ybjS, Uncharacterized protein YbjS, Escherichia coli

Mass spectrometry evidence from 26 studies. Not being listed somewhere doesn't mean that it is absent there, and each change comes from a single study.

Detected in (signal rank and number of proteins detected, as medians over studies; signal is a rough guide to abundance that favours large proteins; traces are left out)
- cultured cells; no. 1300 of 2200 (20 studies, middle half 1200 to 1400)
- cultured cells (Escherichia coli with Escherichia virus T7); no. 1600 of 2700 (1 study)
- biofilm; no. 1500 of 2500 (1 study)

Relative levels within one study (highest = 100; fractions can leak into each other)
- fractions of cultured cells: membrane vesicles, gradient fraction 4 100, membrane vesicles, gradient fraction 5 82, membrane vesicles, gradient fraction 6 72, membrane vesicles, gradient fraction 3 70, down to membrane vesicles 51

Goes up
- Escherichia coli K-12 cells growing in LB; 90 min outgrowth vs stationary phase (0 min): 2.7-fold (n=2)
- Escherichia coli K-12 MG1655 cultures; lon E240K suppressor vs rnpA49 parent, both at 40 C: 1.7-fold (n=2)
- Escherichia coli K-12 MG1655 cultures; 5x rnpA49 amplification vs rnpA49 parent, both at 40 C: 1.5-fold (n=2)

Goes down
- Escherichia coli K-12 cells; editing-deficient IleRS vs wild-type IleRS, both with clpB deletion and norvaline added: 1.5-fold (n=4)